## Tenacibaculum maritimum SP9.1 outer membrane vesicles under iron limitation: protein content

Tenacibaculum maritimum, the agent of tenacibaculosis in marine fish, sheds outer membrane vesicles from its surface as part of its extracellular products. The serotype O4 strain SP9.1 was grown on cellophane over agar with the iron chelator EDDA, and the vesicles were pelleted by ultracentrifugation from the cell-free, filtered supernatant. Outer membrane vesicles carry outer membrane proteins, lipoproteins and lipopolysaccharide, and in this group of bacteria they are linked to the type IX secretion system that drives gliding motility and protein export.

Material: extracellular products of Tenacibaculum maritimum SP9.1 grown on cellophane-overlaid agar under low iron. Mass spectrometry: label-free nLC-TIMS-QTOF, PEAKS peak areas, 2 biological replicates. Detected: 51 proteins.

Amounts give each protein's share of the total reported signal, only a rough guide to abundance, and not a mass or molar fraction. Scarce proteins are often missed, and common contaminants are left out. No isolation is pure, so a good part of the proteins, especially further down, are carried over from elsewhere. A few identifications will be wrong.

{"gene_or_accession": "A0A5S9VSM1", "description": "Probable lipoprotein", "abundance (%)": 11, "found_in": "2/2"}
{"gene_or_accession": "A0A5S9U9Y8", "description": "Outer membrane protein OmpA family P60", "abundance (%)": 9, "found_in": "2/2"}
{"gene_or_accession": "A0A5S9URL6", "description": "TonB-dependent outer membrane receptor. Probable siderophore-iron transporter", "abundance (%)": 8.7, "found_in": "2/2"}
{"gene_or_accession": "A0A5S9VF56", "description": "SusC/RagA family TonB-dependent receptor", "abundance (%)": 8.4, "found_in": "2/2"}
{"gene_or_accession": "A0A5S9S4A4", "description": "Adhesin SprB", "abundance (%)": 7.9, "found_in": "2/2"}
{"gene_or_accession": "A0A5S9VV43", "description": "Probable lipoprotein", "abundance (%)": 6.8, "found_in": "2/2"}
{"gene_or_accession": "A0A5S9V4P1", "description": "Por_Secre_tail domain-containing protein", "abundance (%)": 6.4, "found_in": "2/2"}
{"gene_or_accession": "A0A5S9SWD8", "description": "Probable lipoprotein", "abundance (%)": 5.6, "found_in": "2/2"}
{"gene_or_accession": "A0A5S9RVE7", "description": "Probable lipoprotein", "abundance (%)": 5.5, "found_in": "2/2"}
{"gene_or_accession": "A0A5S9UT56", "description": "Probable lipoprotein", "abundance (%)": 5.4, "found_in": "2/2"}
{"gene_or_accession": "A0A5S9SAF8", "description": "Gliding motility lipoprotein GldJ", "abundance (%)": 2.5, "found_in": "2/2"}
{"gene_or_accession": "A0A5S9RL24", "description": "Heme binding lipoprotein HmuY-family", "abundance (%)": 2.1, "found_in": "2/2"}
{"gene_or_accession": "A0A5S9SV64", "description": "Probable lipoprotein", "abundance (%)": 2, "found_in": "2/2"}
{"gene_or_accession": "A0A5S9W5D1", "description": "T9SS protein SprF", "abundance (%)": 1.9, "found_in": "2/2"}
{"gene_or_accession": "A0A5S9SHI5", "description": "Gliding motility lipoprotein GldK", "abundance (%)": 1.5, "found_in": "2/2"}
{"gene_or_accession": "A0A5S9SQ86", "description": "Uncharacterized protein", "abundance (%)": 1.3, "found_in": "2/2"}
{"gene_or_accession": "A0A5S9VGZ0", "description": "SusD/RagB family lipoprotein", "abundance (%)": 1.2, "found_in": "2/2"}
{"gene_or_accession": "A0A5S9RCB5", "description": "Uncharacterized protein", "abundance (%)": 1.2, "found_in": "2/2"}
{"gene_or_accession": "A0A5S9TTP7", "description": "Probable lipoprotein", "abundance (%)": 1.1, "found_in": "2/2"}
{"gene_or_accession": "A0A5S9TDZ3", "description": "Outer membrane protein (OmpH-like)", "abundance (%)": 1.1, "found_in": "2/2"}
{"gene_or_accession": "A0A5S9T7Q9", "description": "OMP_b-brl domain-containing protein", "abundance (%)": 0.91, "found_in": "2/2"}
{"gene_or_accession": "A0A5S9USH2", "description": "TonB-dependent outer membrane receptor", "abundance (%)": 0.79, "found_in": "2/2"}
{"gene_or_accession": "A0A5S9WH67", "description": "Uncharacterized protein", "abundance (%)": 0.78, "found_in": "2/2"}
{"gene_or_accession": "A0A5S9RG48", "description": "Uncharacterized protein", "abundance (%)": 0.76, "found_in": "2/2"}
{"gene_or_accession": "A0A5S9SMJ7", "description": "Gliding motility protein GldN", "abundance (%)": 0.71, "found_in": "2/2"}
{"gene_or_accession": "A0A5S9SZQ7", "description": "Uncharacterized protein", "abundance (%)": 0.61, "found_in": "2/2"}
{"gene_or_accession": "A0A5S9URM5", "description": "TonB-dependent outer membrane receptor", "abundance (%)": 0.58, "found_in": "2/2"}
{"gene_or_accession": "A0A5S9RF93", "description": "Heme binding lipoprotein HmuY-family", "abundance (%)": 0.48, "found_in": "1/2"}
{"gene_or_accession": "A0A5S9SEL6", "description": "Flagellar motor/Chemotaxis (MotB)-related lipoprotein", "abundance (%)": 0.47, "found_in": "2/2"}
{"gene_or_accession": "A0A5S9UQR2", "description": "Secreted subtilase family protein peptidase S8", "abundance (%)": 0.47, "found_in": "2/2"}
{"gene_or_accession": "A0A5S9UDI6", "description": "Uncharacterized protein", "abundance (%)": 0.33, "found_in": "2/2"}
{"gene_or_accession": "A0A5S9SBU8", "description": "Probable lipoprotein", "abundance (%)": 0.32, "found_in": "2/2"}
{"gene_or_accession": "A0A5S9TBY8", "description": "TonB-dependent outer membrane receptor", "abundance (%)": 0.31, "found_in": "2/2"}
{"gene_or_accession": "A0A5S9RRZ0", "description": "Por secretion system protein porV", "abundance (%)": 0.23, "found_in": "2/2"}
{"gene_or_accession": "A0A5S9RIQ9", "description": "Putative acyl-CoA dehydrogenase", "abundance (%)": 0.23, "found_in": "2/2"}
{"gene_or_accession": "A0A5S9S8H7", "description": "Probable lipoprotein", "abundance (%)": 0.19, "found_in": "1/2"}
{"gene_or_accession": "A0A5S9RM35", "description": "Probable lipoprotein", "abundance (%)": 0.17, "found_in": "2/2"}
{"gene_or_accession": "A0A5S9T299", "description": "Uncharacterized protein", "abundance (%)": 0.16, "found_in": "2/2"}
{"gene_or_accession": "A0A5S9VVW7", "description": "SusC/RagA family TonB-dependent receptor", "abundance (%)": 0.15, "found_in": "2/2"}
{"gene_or_accession": "A0A5S9UYS3", "description": "Uncharacterized protein", "abundance (%)": 0.12, "found_in": "2/2"}
{"gene_or_accession": "A0A5S9SJH3", "description": "Uncharacterized protein", "abundance (%)": 0.12, "found_in": "2/2"}
{"gene_or_accession": "A0A5S9U4N8", "description": "Endonuclease containing a C-terminal secretion signal", "abundance (%)": 0.12, "found_in": "2/2"}
{"gene_or_accession": "A0A5S9UV08", "description": "Uncharacterized protein", "abundance (%)": 0.11, "found_in": "1/2"}
{"gene_or_accession": "A0A5S9RTV3", "description": "Uncharacterized protein", "abundance (%)": 0.079, "found_in": "1/2"}
{"gene_or_accession": "A0A5S9THM7", "description": "Tenacilysin", "abundance (%)": 0.077, "found_in": "2/2"}
{"gene_or_accession": "A0A5S9TX10", "description": "Probable lipoprotein", "abundance (%)": 0.071, "found_in": "1/2"}
{"gene_or_accession": "A0A5S9RKK0", "description": "Dihydrolipoyl dehydrogenase", "abundance (%)": 0.056, "found_in": "1/2"}
{"gene_or_accession": "A0A5S9TP47", "description": "Probable M42 family peptidase", "abundance (%)": 0.047, "found_in": "1/2"}
{"gene_or_accession": "A0A5S9TF02", "description": "Uncharacterized protein", "abundance (%)": 9.5e-05, "found_in": "2/2"}
{"gene_or_accession": "A0A5S9RB41", "description": "Glycoside hydrolase family GHnc containing a C-terminal secretion signal", "abundance (%)": 2.3e-05, "found_in": "2/2"}
{"gene_or_accession": "A0A5S9UEE8", "description": "Uncharacterized protein", "abundance (%)": 8.4e-06, "found_in": "2/2"}

Outer membrane proteins lead the list: an OmpA-family protein, SusC/RagA and siderophore-type TonB-dependent receptors, and the gliding adhesin SprB sit alongside abundant probable lipoproteins. Gliding and type IX secretion components GldJ, GldK, GldN, SprF and PorV are also present, consistent with vesicles budding from the outer membrane. The secreted protease tenacilysin is found only at low levels.